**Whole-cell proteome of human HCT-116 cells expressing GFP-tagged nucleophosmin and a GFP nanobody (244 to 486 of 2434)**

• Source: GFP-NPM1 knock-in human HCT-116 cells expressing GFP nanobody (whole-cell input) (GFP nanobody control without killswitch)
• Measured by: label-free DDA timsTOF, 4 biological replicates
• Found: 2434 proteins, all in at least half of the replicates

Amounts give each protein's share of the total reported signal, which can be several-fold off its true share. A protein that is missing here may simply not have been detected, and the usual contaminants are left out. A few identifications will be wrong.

| rank | gene | share (%) |
| --- | --- | --- |
| 244 | G3BP1 | 0.087 |
| 245 | HNRNPM | 0.085 |
| 246 | TBCA | 0.085 |
| 247 | CAPRIN1 | 0.085 |
| 248 | RPL10A | 0.085 |
| 249 | ERP29 | 0.085 |
| 250 | HP1BP3 | 0.084 |
| 251 | NHERF1 | 0.084 |
| 252 | ANXA1 | 0.084 |
| 253 | THRAP3 | 0.084 |
| 254 | SERPINH1 | 0.083 |
| 255 | NAP1L1 | 0.083 |
| 256 | ASPH | 0.083 |
| 257 | LYAR | 0.082 |
| 258 | MSN | 0.081 |
| 259 | COX6B1 | 0.081 |
| 260 | RPL13A | 0.081 |
| 261 | RAB1B/RAB1C | 0.081 |
| 262 | CCT8 | 0.079 |
| 263 | TPM2 | 0.079 |
| 264 | RBMX | 0.079 |
| 265 | CDV3 | 0.078 |
| 266 | NOP2 | 0.078 |
| 267 | ANXA5 | 0.078 |
| 268 | PPA1 | 0.078 |
| 269 | DDX39B | 0.078 |
| 270 | CALU | 0.077 |
| 271 | RPL32 | 0.077 |
| 272 | MARCKS | 0.077 |
| 273 | CCT4 | 0.077 |
| 274 | COX5B | 0.076 |
| 275 | ANP32A | 0.076 |
| 276 | PNN | 0.076 |
| 277 | FLNB | 0.075 |
| 278 | STOML2 | 0.075 |
| 279 | SRRM1 | 0.075 |
| 280 | RUVBL1 | 0.075 |
| 281 | SF3B2 | 0.074 |
| 282 | CCT5 | 0.074 |
| 283 | RPL9 | 0.074 |
| 284 | CACYBP | 0.074 |
| 285 | RPS7 | 0.074 |
| 286 | CROCC | 0.074 |
| 287 | SSBP1 | 0.074 |
| 288 | SRRM2 | 0.073 |
| 289 | RBM8A | 0.072 |
| 290 | DBI | 0.072 |
| 291 | CLTA | 0.072 |
| 292 | PDCD5 | 0.071 |
| 293 | SNRPA1 | 0.071 |
| 294 | RPL14 | 0.071 |
| 295 | UBA1 | 0.071 |
| 296 | HDGFL2 | 0.071 |
| 297 | RPL22 | 0.071 |
| 298 | GSTP1 | 0.071 |
| 299 | SF3B3 | 0.07 |
| 300 | PABPN1/BCL2L2 | 0.07 |
| 301 | EIF3A | 0.069 |
| 302 | SRSF5 | 0.069 |
| 303 | YWHAQ | 0.069 |
| 304 | KIF5B | 0.068 |
| 305 | SAFB | 0.068 |
| 306 | PFDN2 | 0.068 |
| 307 | UBAP2L | 0.068 |
| 308 | AHCY | 0.068 |
| 309 | CTTN | 0.068 |
| 310 | RPS18 | 0.068 |
| 311 | S100A4 | 0.067 |
| 312 | PSMA1 | 0.067 |
| 313 | TFRC | 0.067 |
| 314 | PCNA | 0.066 |
| 315 | SUPT16H | 0.066 |
| 316 | MTDH | 0.066 |
| 317 | EIF5B | 0.066 |
| 318 | SNRPA | 0.065 |
| 319 | MARCKSL1 | 0.065 |
| 320 | GSPT1 | 0.065 |
| 321 | HDLBP | 0.065 |
| 322 | EIF4A1 | 0.065 |
| 323 | SEPTIN2 | 0.065 |
| 324 | RPL10/RPL10L | 0.065 |
| 325 | MATR3 | 0.065 |
| 326 | EIF1 | 0.065 |
| 327 | HNRNPF | 0.064 |
| 328 | BCLAF1 | 0.064 |
| 329 | KPNB1 | 0.064 |
| 330 | HYOU1 | 0.064 |
| 331 | SLTM | 0.064 |
| 332 | TPD52L2 | 0.064 |
| 333 | H1-0 | 0.064 |
| 334 | RPS9 | 0.063 |
| 335 | EIF3M | 0.063 |
| 336 | RPS24 | 0.063 |
| 337 | RBBP4 | 0.062 |
| 338 | RPS6 | 0.062 |
| 339 | RBM3 | 0.062 |
| 340 | TCP1 | 0.062 |
| 341 | TUFM | 0.062 |
| 342 | AK2 | 0.061 |
| 343 | FBL | 0.061 |
| 344 | TPD52 | 0.061 |
| 345 | BCAP31 | 0.06 |
| 346 | SEPTIN9 | 0.06 |
| 347 | LMNB1 | 0.06 |
| 348 | EIF2S2 | 0.06 |
| 349 | CCT6A | 0.06 |
| 350 | ZYX | 0.06 |
| 351 | SLC1A5 | 0.06 |
| 352 | EIF3B | 0.06 |
| 353 | ACAT1 | 0.06 |
| 354 | SF3B1 | 0.06 |
| 355 | KPNA2 | 0.06 |
| 356 | MDH1 | 0.059 |
| 357 | RCN1 | 0.059 |
| 358 | SRSF7 | 0.059 |
| 359 | KRR1 | 0.059 |
| 360 | EIF4B | 0.059 |
| 361 | HNRNPL | 0.059 |
| 362 | CHORDC1 | 0.058 |
| 363 | CCDC124 | 0.058 |
| 364 | NASP | 0.058 |
| 365 | CIRBP | 0.058 |
| 366 | CAP1 | 0.057 |
| 367 | JPT2 | 0.057 |
| 368 | AHNAK | 0.057 |
| 369 | HMGB3 | 0.057 |
| 370 | PDIA6 | 0.056 |
| 371 | NUP50 | 0.056 |
| 372 | RPL15 | 0.056 |
| 373 | DHX9 | 0.056 |
| 374 | CKB | 0.056 |
| 375 | LUC7L2/FMC1 | 0.055 |
| 376 | CNN2 | 0.055 |
| 377 | PLIN3 | 0.055 |
| 378 | RANBP2 | 0.055 |
| 379 | MAP4 | 0.055 |
| 380 | MYL12B | 0.055 |
| 381 | SNU13 | 0.054 |
| 382 | RPL36A | 0.054 |
| 383 | DBN1 | 0.054 |
| 384 | EPRS1 | 0.054 |
| 385 | GPI | 0.054 |
| 386 | CCT7 | 0.054 |
| 387 | LAP3 | 0.054 |
| 388 | PPIF | 0.053 |
| 389 | SRSF10 | 0.053 |
| 390 | SNX5 | 0.053 |
| 391 | CIAPIN1 | 0.053 |
| 392 | EIF3J | 0.053 |
| 393 | KRT18 | 0.053 |
| 394 | FKBP5 | 0.053 |
| 395 | RPL18 | 0.053 |
| 396 | GADD45GIP1 | 0.052 |
| 397 | ABCF1 | 0.052 |
| 398 | LASP1 | 0.052 |
| 399 | MRM3 | 0.052 |
| 400 | TPM4 | 0.052 |
| 401 | GRPEL1 | 0.052 |
| 402 | ATXN2L | 0.051 |
| 403 | PSMD4 | 0.051 |
| 404 | CYB5B | 0.051 |
| 405 | USP5 | 0.051 |
| 406 | VCL | 0.051 |
| 407 | PSMC2 | 0.05 |
| 408 | SSB | 0.05 |
| 409 | FEN1 | 0.05 |
| 410 | PRPF19 | 0.05 |
| 411 | PDS5A | 0.049 |
| 412 | FSCN1 | 0.049 |
| 413 | MAPRE1 | 0.049 |
| 414 | PRDX2 | 0.049 |
| 415 | NARS1 | 0.049 |
| 416 | ATP5F1D | 0.049 |
| 417 | TOMM22 | 0.049 |
| 418 | AKAP12 | 0.049 |
| 419 | RRP15 | 0.049 |
| 420 | PAK2 | 0.049 |
| 421 | NSFL1C | 0.048 |
| 422 | TMX1 | 0.048 |
| 423 | DDX42 | 0.048 |
| 424 | MKI67 | 0.048 |
| 425 | RPSA/RPSA2 | 0.048 |
| 426 | PRDX6 | 0.048 |
| 427 | PSMC1 | 0.048 |
| 428 | DCTN2 | 0.048 |
| 429 | GLO1 | 0.048 |
| 430 | UQCRC2 | 0.048 |
| 431 | SRP14 | 0.048 |
| 432 | MANF | 0.047 |
| 433 | RPL28 | 0.047 |
| 434 | ERLIN1 | 0.047 |
| 435 | RPL23 | 0.047 |
| 436 | YTHDF2 | 0.047 |
| 437 | VRK1 | 0.047 |
| 438 | RPL38 | 0.047 |
| 439 | GCSH | 0.047 |
| 440 | LETM1 | 0.047 |
| 441 | EEF1A2 | 0.046 |
| 442 | SEPTIN11 | 0.046 |
| 443 | RPS15A | 0.046 |
| 444 | DYNC1I2 | 0.046 |
| 445 | PSMD1 | 0.046 |
| 446 | DDX3X | 0.046 |
| 447 | ZNF207 | 0.046 |
| 448 | RAB7A | 0.046 |
| 449 | EDF1 | 0.046 |
| 450 | SRP9 | 0.045 |
| 451 | DNAJA1 | 0.045 |
| 452 | SKP1 | 0.045 |
| 453 | OGFR | 0.045 |
| 454 | CDC5L | 0.045 |
| 455 | DHX15 | 0.045 |
| 456 | MACROH2A1 | 0.045 |
| 457 | SGTA | 0.044 |
| 458 | TXNDC12 | 0.044 |
| 459 | PSIP1 | 0.044 |
| 460 | SNRPC | 0.044 |
| 461 | SF3B5 | 0.044 |
| 462 | PFDN4 | 0.044 |
| 463 | CSRP1 | 0.044 |
| 464 | CCT3 | 0.044 |
| 465 | HYPK | 0.044 |
| 466 | DDX6 | 0.044 |
| 467 | CBX1 | 0.044 |
| 468 | PLEC | 0.044 |
| 469 | H2AC18/H2AC20 | 0.043 |
| 470 | TFG | 0.043 |
| 471 | MDC1 | 0.043 |
| 472 | PARP1 | 0.043 |
| 473 | DPY30 | 0.043 |
| 474 | RAD23B | 0.043 |
| 475 | MAP2K1 | 0.043 |
| 476 | PPP1R14B | 0.043 |
| 477 | QSER1 | 0.043 |
| 478 | NEDD8 | 0.043 |
| 479 | CUTA | 0.043 |
| 480 | DNAJB1 | 0.043 |
| 481 | HMGN1 | 0.043 |
| 482 | ACOT7 | 0.042 |
| 483 | GLOD4 | 0.042 |
| 484 | VAPB | 0.042 |
| 485 | ALDOC | 0.042 |
| 486 | PFDN5 | 0.042 |